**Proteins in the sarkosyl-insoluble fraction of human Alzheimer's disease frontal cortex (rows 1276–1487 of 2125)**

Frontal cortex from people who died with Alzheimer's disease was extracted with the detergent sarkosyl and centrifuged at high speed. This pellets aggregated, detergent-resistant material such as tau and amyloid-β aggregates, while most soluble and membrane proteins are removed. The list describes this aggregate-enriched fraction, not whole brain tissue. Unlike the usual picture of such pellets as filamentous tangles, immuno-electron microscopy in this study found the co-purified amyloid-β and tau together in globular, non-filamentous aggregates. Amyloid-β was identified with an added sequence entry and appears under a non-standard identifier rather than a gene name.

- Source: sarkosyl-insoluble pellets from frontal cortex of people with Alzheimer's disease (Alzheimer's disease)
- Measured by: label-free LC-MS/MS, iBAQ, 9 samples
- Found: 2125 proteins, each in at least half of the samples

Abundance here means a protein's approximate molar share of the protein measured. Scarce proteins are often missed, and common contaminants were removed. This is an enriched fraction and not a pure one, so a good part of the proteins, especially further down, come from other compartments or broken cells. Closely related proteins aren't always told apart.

| gene | protein | share (ppm) | annotated in |
| --- | --- | --- | --- |
| ABAT | 4-aminobutyrate aminotransferase, mitochondrial | 6.7 | mitochondrion |
| RHOT1 | Mitochondrial Rho GTPase 1 | 6.7 | mitochondrion |
| APOD | Apolipoprotein D | 6.7 | secreted |
| EIF4E | Eukaryotic translation initiation factor 4E | 6.7 | cytoplasm and p-body |
| GPX4 | Phospholipid hydroperoxide glutathione peroxidase GPX4 | 6.6 | mitochondrion and cytoplasm |
| MYL12A/MYL12B | Myosin regulatory light chain 12A | 6.6 |  |
| LANCL2 | LanC-like protein 2 | 6.6 | nucleus and cytoplasm |
| SRGAP3 | SLIT-ROBO Rho GTPase-activating protein 3 | 6.6 |  |
| GABRB3 | Gamma-aminobutyric acid receptor subunit beta-3 | 6.6 | postsynaptic cell membrane and cell membrane |
| YLPM1 | YLP motif-containing protein 1 | 6.6 | nucleus |
| EDC4 | Enhancer of mRNA-decapping protein 4 | 6.6 | cytoplasm and p-body |
| MSI1 | RNA-binding protein Musashi homolog 1 | 6.6 | cytoplasm and nucleus |
| PRUNE1 | Exopolyphosphatase PRUNE1 | 6.5 | cytoplasm and nucleus |
| EEF1D | Elongation factor 1-delta | 6.5 | nucleus |
| NPTN | Neuroplastin | 6.5 | cell membrane and postsynaptic density |
| NAPA | Alpha-soluble NSF attachment protein | 6.5 | cell membrane |
| GORASP2 | Golgi reassembly-stacking protein 2 | 6.4 | Golgi and endoplasmic reticulum |
| IFT27 | Intraflagellar transport protein 27 homolog | 6.4 | cell projection and cilium |
| ANKMY2 | Ankyrin repeat and MYND domain-containing protein 2 | 6.4 | cell projection and cilium |
| PHYHD1 | Phytanoyl-CoA dioxygenase domain-containing protein 1 | 6.4 |  |
| MAP6 | Microtubule-associated protein 6 | 6.4 | cytoplasm and cytoskeleton |
| HGS | Hepatocyte growth factor-regulated tyrosine kinase substrate | 6.4 | cytoplasm and early endosome membrane |
| NTRK2 | BDNF/NT-3 growth factors receptor | 6.4 | cell membrane and endosome membrane |
| ANXA11 | Annexin A11 | 6.4 | cytoplasm and melanosome |
| SGSM1 | Small G protein signaling modulator 1 | 6.4 | Golgi and cytoplasmic vesicle membrane |
| KLC2 | Kinesin light chain 2 | 6.4 | cytoplasm and cytoskeleton |
| SUPT16H | FACT complex subunit SPT16 | 6.3 | nucleus and chromosome |
| GTPBP1 | GTP-binding protein 1 | 6.3 | cytoplasm |
| RIMS3 | Regulating synaptic membrane exocytosis protein 3 | 6.3 | synapse |
| SELENBP1 | Methanethiol oxidase | 6.3 | nucleus and cytoplasm |
| RPLP0/RPLP0P6 | Large ribosomal subunit protein uL10 | 6.2 | nucleus and cytoplasm |
| HTATSF1 | 17S U2 SnRNP complex component HTATSF1 | 6.2 | nucleus and chromosome |
| COX4I1 | Cytochrome c oxidase subunit 4 isoform 1, mitochondrial | 6.2 | mitochondrion |
| BRSK2 | Serine/threonine-protein kinase BRSK2 | 6.2 | cytoplasm and cytoskeleton |
| FYN | Tyrosine-protein kinase Fyn | 6.2 | cytoplasm and nucleus |
| PPM1E | Protein phosphatase 1E | 6.2 | nucleus and cytoplasm |
| RTRAF | RNA transcription, translation and transport factor protein | 6.2 | nucleus and cytoplasm |
| ACAA1 | 3-ketoacyl-CoA thiolase, peroxisomal | 6.2 | peroxisome |
| CAD | Multifunctional protein CAD | 6.2 | cytoplasm and nucleus |
| CTSB | Cathepsin B | 6.2 | lysosome and melanosome |
| MAP1S | Microtubule-associated protein 1S | 6.2 | nucleus and cytoplasm |
| AKT3 | RAC-gamma serine/threonine-protein kinase | 6.1 | nucleus and cytoplasm |
| PSMD10 | 26S proteasome non-ATPase regulatory subunit 10 | 6.1 | cytoplasm and nucleus |
| PEX5L | PEX5-related protein | 6.1 | cytoplasm and membrane |
| PMM1 | Phosphomannomutase 1 | 6.1 | cytoplasm |
| KIF3B | Kinesin-like protein KIF3B | 6.1 | cytoplasm and cytoskeleton |
| SORBS1 | Sorbin and SH3 domain-containing protein 1 | 6.1 | cell junction and adherens junction |
| TFCP2 | Alpha-globin transcription factor CP2 | 6 | nucleus |
| LGALSL | Galectin-related protein | 6 |  |
| TAGLN2 | Transgelin-2 | 6 |  |
| IQSEC2 | IQ motif and SEC7 domain-containing protein 2 | 6 | cytoplasm |
| PDZD11 | PDZ domain-containing protein 11 | 6 | secreted and cytoplasm |
| CALCOCO1 | Calcium-binding and coiled-coil domain-containing protein 1 | 6 | cytoplasm and nucleus |
| THRAP3 | Thyroid hormone receptor-associated protein 3 | 6 | nucleus and nucleoplasm |
| TCP1 | T-complex protein 1 subunit alpha | 6 | cytoplasm and cytosol |
| OSBPL6 | Oxysterol-binding protein-related protein 6 | 5.9 | cytoplasm and cytosol |
| ELMOD1 | ELMO domain-containing protein 1 | 5.9 |  |
| KPNA6 | Importin subunit alpha-7 | 5.9 |  |
| PLEKHA2 | Pleckstrin homology domain-containing family A member 2 | 5.9 | cytoplasm and cell membrane |
| DTNA | Dystrobrevin alpha | 5.9 | cytoplasm and synapse |
| CYTH3/CYTH2 | Cytohesin-3 | 5.9 | cytoplasm and cytosol |
| NFE2L1 | Endoplasmic reticulum membrane sensor NFE2L1 | 5.9 | endoplasmic reticulum and nucleus |
| SET/SETSIP | Protein SET | 5.8 | cytoplasm and cytosol |
| RABEP1 | Rab GTPase-binding effector protein 1 | 5.8 | cytoplasm and early endosome |
| PTBP3 | Polypyrimidine tract-binding protein 3 | 5.8 |  |
| HECW1 | E3 ubiquitin-protein ligase HECW1 | 5.8 | cytoplasm |
| TNS2 | Tensin-2 | 5.8 | cell junction and focal adhesion |
| IDH3B | Isocitrate dehydrogenase [NAD] subunit beta, mitochondrial | 5.8 | mitochondrion |
| CCDC152 | Coiled-coil domain-containing protein 152 | 5.8 |  |
| USP7 | Ubiquitin carboxyl-terminal hydrolase 7 | 5.8 | nucleus and cytoplasm |
| ATP2B3 | Plasma membrane calcium-transporting ATPase 3 | 5.8 | cell membrane and presynaptic cell membrane |
| ERLIN2 | Erlin-2 | 5.8 | endoplasmic reticulum |
| PSMC5 | 26S proteasome regulatory subunit 8 | 5.8 | cytoplasm and nucleus |
| NPLOC4 | Nuclear protein localization protein 4 homolog | 5.8 | cytoplasm and cytosol |
| RING1 | E3 ubiquitin-protein ligase RING1 | 5.7 | nucleus |
| RPA3 | Replication protein A 14 kDa subunit | 5.7 | nucleus |
| DOC2A | Double C2-like domain-containing protein alpha | 5.7 | lysosome and cytoplasmic vesicle |
| FKBP5 | Peptidyl-prolyl cis-trans isomerase FKBP5 | 5.7 | cytoplasm and nucleus |
| CANX | Calnexin | 5.7 | endoplasmic reticulum and mitochondrion |
| SLC25A3 | Solute carrier family 25 member 3 | 5.7 | mitochondrion |
| APBA2 | Amyloid-beta A4 precursor protein-binding family A member 2 | 5.7 |  |
| CIAPIN1 | Anamorsin | 5.7 | cytoplasm and nucleus |
| PSMC1 | 26S proteasome regulatory subunit 4 | 5.7 | cytoplasm and nucleus |
| C1QBP | Complement component 1 Q subcomponent-binding protein, mitochondrial | 5.6 | mitochondrion and nucleus |
| VPS8 | Vacuolar protein sorting-associated protein 8 homolog | 5.6 | early endosome |
| ENDOD1 | Endonuclease domain-containing 1 protein | 5.6 | secreted |
| RPS12 | Small ribosomal subunit protein eS12 | 5.6 | cytoplasm and nucleus |
| CENPVL2/CENPVL1/CENPVL3 | Centromere protein V-like protein 2 | 5.6 |  |
| JMJD6 | Bifunctional arginine demethylase and lysyl-hydroxylase JMJD6 | 5.6 | nucleus and nucleoplasm |
| MTMR9 | Myotubularin-related protein 9 | 5.6 | cytoplasm and cell projection |
| GSPT2 | Eukaryotic peptide chain release factor GTP-binding subunit ERF3B | 5.6 | cytoplasm |
| RRAGA/RRAGB | Ras-related GTP-binding protein A | 5.6 | cytoplasm and nucleus |
| CAND1 | Cullin-associated NEDD8-dissociated protein 1 | 5.6 | cytoplasm and nucleus |
| CHMP4B | Charged multivesicular body protein 4b | 5.5 | cytoplasm and cytosol |
| TIAL1 | Nucleolysin TIAR | 5.5 | nucleus and cytoplasm |
| ACLY | ATP-citrate synthase | 5.5 | cytoplasm and cytosol |
| TRAP1 | Heat shock protein 75 kDa, mitochondrial | 5.5 | mitochondrion |
| OAT | Ornithine aminotransferase, mitochondrial | 5.5 | mitochondrion |
| SAE1 | SUMO-activating enzyme subunit 1 | 5.5 | nucleus |
| AGPS | Alkyldihydroxyacetonephosphate synthase, peroxisomal | 5.5 | peroxisome |
| RIC8A | Chaperone Ric-8A | 5.5 | cytoplasm and cell cortex |
| RPRD1A | Regulation of nuclear pre-mRNA domain-containing protein 1A | 5.5 | nucleus |
| PDIA3 | Protein disulfide-isomerase A3 | 5.5 | endoplasmic reticulum and melanosome |
| PABPC1L2A | Polyadenylate-binding protein 1-like 2 | 5.5 |  |
| COPB2 | Coatomer subunit beta' | 5.5 | cytoplasm and cytosol |
| CPNE1 | Copine-1 | 5.4 | nucleus and cytoplasm |
| UNC13A | Protein unc-13 homolog A | 5.4 | cytoplasm and cell membrane |
| SRSF1 | Serine/arginine-rich splicing factor 1 | 5.4 | cytoplasm and nucleus |
| MPRIP | Myosin phosphatase Rho-interacting protein | 5.4 | cytoplasm and cytoskeleton |
| SMYD3 | Histone-lysine N-methyltransferase SMYD3 | 5.4 | cytoplasm and nucleus |
| STAM | Signal transducing adapter molecule 1 | 5.4 | cytoplasm and early endosome membrane |
| BLVRA | Biliverdin reductase A | 5.4 | cytoplasm and cytosol |
| DIP2C | Disco-interacting protein 2 homolog C | 5.3 |  |
| UBTF | Nucleolar transcription factor 1 | 5.3 | nucleus and nucleolus |
| NFASC | Neurofascin | 5.3 | cell membrane and cell junction |
| ZSCAN18 | Zinc finger and SCAN domain-containing protein 18 | 5.3 | nucleus |
| PRPF4 | U4/U6 small nuclear ribonucleoprotein Prp4 | 5.3 | nucleus |
| CAMSAP2 | Calmodulin-regulated spectrin-associated protein 2 | 5.3 | cytoplasm and cytoskeleton |
| ATG4B | Cysteine protease ATG4B | 5.3 | cytoplasm and cytosol |
| SYT7 | Synaptotagmin-7 | 5.3 | cell membrane and presynaptic cell membrane |
| RPL30 | Large ribosomal subunit protein eL30 | 5.3 | cytoplasm |
| HPCA/HPCAL1 | Neuron-specific calcium-binding protein hippocalcin | 5.3 | cytoplasm and cytosol |
| SIK3 | Serine/threonine-protein kinase SIK3 | 5.3 | cytoplasm |
| CAPZA1 | F-actin-capping protein subunit alpha-1 | 5.2 | cytoplasm and cytoskeleton |
| PALLD | Palladin | 5.2 | cytoplasm and cytoskeleton |
| ATP8A1 | Phospholipid-transporting ATPase IA | 5.2 | cytoplasmic vesicle and secretory vesicle |
| UBE2V1/UBE2V2 | Ubiquitin-conjugating enzyme E2 variant 1 | 5.2 | nucleus |
| ARL6 | ADP-ribosylation factor-like protein 6 | 5.2 | cell projection and cilium membrane |
| PTPRZ1 | Receptor-type tyrosine-protein phosphatase zeta | 5.2 | cell membrane and secreted |
| FYTTD1 | UAP56-interacting factor | 5.2 | nucleus and nucleoplasm |
| INPP1 | Inositol polyphosphate 1-phosphatase | 5.2 |  |
| LPP | Lipoma-preferred partner | 5.2 | nucleus and cytoplasm |
| MAT2B | Methionine adenosyltransferase 2 subunit beta | 5.2 |  |
| ATP6V1D | V-type proton ATPase subunit D | 5.2 | membrane and cytoplasmic vesicle |
| EIF2A | Eukaryotic translation initiation factor 2A | 5.1 |  |
| ATG2B | Autophagy-related protein 2 homolog B | 5.1 | preautophagosomal structure membrane and lipid droplet |
| FMOD | Fibromodulin | 5.1 | secreted and extracellular space |
| MAG | Myelin-associated glycoprotein | 5 | cell membrane and membrane raft |
| AP1G1 | AP-1 complex subunit gamma-1 | 5 | Golgi and cytoplasmic vesicle |
| CFAP263 | Cilia- and flagella-associated protein 263 | 5 | cytoplasm and cytoskeleton |
| DNPEP | Aspartyl aminopeptidase | 5 | cytoplasm |
| FERMT3 | Fermitin family homolog 3 | 5 | cell projection and podosome |
| GAD1 | Glutamate decarboxylase 1 | 5 |  |
| LRPPRC | Leucine-rich PPR motif-containing protein, mitochondrial | 5 | mitochondrion and nucleus |
| ADCY2 | Adenylate cyclase type 2 | 5 | membrane and cell membrane |
| AP3M1 | AP-3 complex subunit mu-1 | 5 | Golgi and cytoplasmic vesicle membrane |
| MAP3K5 | Mitogen-activated protein kinase kinase kinase 5 | 5 | cytoplasm and endoplasmic reticulum |
| RABGAP1 | Rab GTPase-activating protein 1 | 4.9 | cytoplasm and cytosol |
| CAVIN2 | Caveolae-associated protein 2 | 4.9 | cytoplasm and cytosol |
| NKIRAS1 | NF-kappa-B inhibitor-interacting Ras-like protein 1 | 4.9 | cytoplasm |
| PPFIA2 | Liprin-alpha-2 | 4.9 | cytoplasm and cell surface |
| SEPTIN4 | Septin-4 | 4.9 | cytoplasm and cell projection |
| PPP1R9B | Neurabin-2 | 4.9 | cytoplasm and cytoskeleton |
| CYFIP2 | Cytoplasmic FMR1-interacting protein 2 | 4.9 | cytoplasm and nucleus |
| CLINT1 | Clathrin interactor 1 | 4.9 | cytoplasm and perinuclear region |
| CLTA | Clathrin light chain A | 4.9 | cytoplasmic vesicle membrane and membrane |
| NIT1 | Deaminated glutathione amidase | 4.8 | mitochondrion and cytoplasm |
| NHERF1 | Na(+)/H(+) exchange regulatory cofactor NHE-RF1 | 4.8 | cytoplasm and apical cell membrane |
| IRS2 | Insulin receptor substrate 2 | 4.8 | cytoplasm and cytosol |
| LRSAM1 | E3 ubiquitin-protein ligase LRSAM1 | 4.8 | cytoplasm |
| ADRM1 | Proteasomal ubiquitin receptor ADRM1 | 4.8 | cytoplasm and nucleus |
| CCDC177 | Coiled-coil domain-containing protein 177 | 4.8 |  |
| POGZ | Pogo transposable element with ZNF domain | 4.8 | nucleus and chromosome |
| NFIX | Nuclear factor 1 X-type | 4.7 | nucleus |
| MTFR1L | Mitochondrial fission regulator 1-like | 4.7 | mitochondrion |
| PGM1 | Phosphoglucomutase-1 | 4.7 | cytoplasm |
| PSMC4 | 26S proteasome regulatory subunit 6B | 4.7 | cytoplasm and nucleus |
| SMS | Spermine synthase | 4.7 |  |
| TMED8 | Protein TMED8 | 4.7 |  |
| ORM1 | Alpha-1-acid glycoprotein 1 | 4.7 | secreted |
| SMAD2/SMAD3 | Mothers against decapentaplegic homolog 2 | 4.7 | cytoplasm and nucleus |
| ODF2 | Outer dense fiber protein 2 | 4.7 | cytoplasm and cytoskeleton |
| PSMB9 | Proteasome subunit beta type-9 | 4.7 | cytoplasm and nucleus |
| PI4KA | Phosphatidylinositol 4-kinase alpha | 4.6 | cytoplasm and cell membrane |
| GNB4 | Guanine nucleotide-binding protein subunit beta-4 | 4.6 |  |
| CRTAC1 | Cartilage acidic protein 1 | 4.6 | secreted and extracellular space |
| HSD17B10 | 3-hydroxyacyl-CoA dehydrogenase type-2 | 4.6 | mitochondrion |
| MYH9 | Myosin-9 | 4.6 | cytoplasm and cytoskeleton |
| RPL24 | Large ribosomal subunit protein eL24 | 4.6 | cytoplasm |
| PKP4 | Plakophilin-4 | 4.6 | cell junction and desmosome |
| NAP1L3 | Nucleosome assembly protein 1-like 3 | 4.6 | nucleus |
| RPS10 | Small ribosomal subunit protein eS10 | 4.5 | cytoplasm and nucleus |
| SSU72 | RNA polymerase II subunit A C-terminal domain phosphatase SSU72 | 4.5 | nucleus and cytoplasm |
| ZNF638 | Zinc finger protein 638 | 4.5 | nucleus |
| PICK1 | PRKCA-binding protein | 4.5 | cytoplasm and perinuclear region |
| C2CD4C | C2 calcium-dependent domain-containing protein 4C | 4.5 |  |
| PRKAB2 | 5'-AMP-activated protein kinase subunit beta-2 | 4.5 |  |
| ACBD3 | Golgi resident protein GCP60 | 4.5 | Golgi and mitochondrion |
| NBEA | Neurobeachin | 4.5 | cytoplasm and membrane |
| FLII | Protein flightless-1 homolog | 4.5 | nucleus and cytoplasm |
| RPTOR | Regulatory-associated protein of mTOR | 4.5 | lysosome and cytoplasm |
| HNRNPAB | Heterogeneous nuclear ribonucleoprotein A/B | 4.5 | nucleus and cytoplasm |
| ANKRD13D | Ankyrin repeat domain-containing protein 13D | 4.5 | cell membrane and late endosome |
| ELAVL2 | ELAV-like protein 2 | 4.4 |  |
| DOCK3 | Dedicator of cytokinesis protein 3 | 4.4 | cytoplasm |
| ARPIN | Arpin | 4.4 | cell projection and lamellipodium |
| CDC42EP4 | Cdc42 effector protein 4 | 4.4 | endomembrane system and cytoplasm |
| PCIF1 | mRNA (2'-O-methyladenosine-N(6)-)-methyltransferase | 4.4 | nucleus |
| RALA | Ras-related protein Ral-A | 4.4 | cell membrane and cleavage furrow |
| RAB5A | Ras-related protein Rab-5A | 4.4 | cell membrane and early endosome membrane |
| CYB5R3 | NADH-cytochrome b5 reductase 3 | 4.4 | endoplasmic reticulum and mitochondrion |
| COL1A2 | Collagen alpha-2(I) chain | 4.4 | secreted and extracellular space |
| SNX15 | Sorting nexin-15 | 4.4 | cytoplasm and membrane |
| WDR82 | WD repeat-containing protein 82 | 4.4 | nucleus and chromosome |
| HMOX2 | Heme oxygenase 2 | 4.3 | microsome membrane and endoplasmic reticulum |
| EIF3B | Eukaryotic translation initiation factor 3 subunit B | 4.3 | cytoplasm and stress granule |
| AGL | Glycogen debranching enzyme | 4.3 | cytoplasm |
| MAPRE1 | Microtubule-associated protein RP/EB family member 1 | 4.3 | cytoplasm and cytoskeleton |
| CRAT | Carnitine O-acetyltransferase | 4.3 | endoplasmic reticulum and peroxisome |
| POLR2B | DNA-directed RNA polymerase II subunit RPB2 | 4.3 | nucleus |
| ARFGEF2 | Brefeldin A-inhibited guanine nucleotide-exchange protein 2 | 4.3 | cytoplasm and membrane |
| ACIN1 | Apoptotic chromatin condensation inducer in the nucleus | 4.3 | nucleus and nucleoplasm |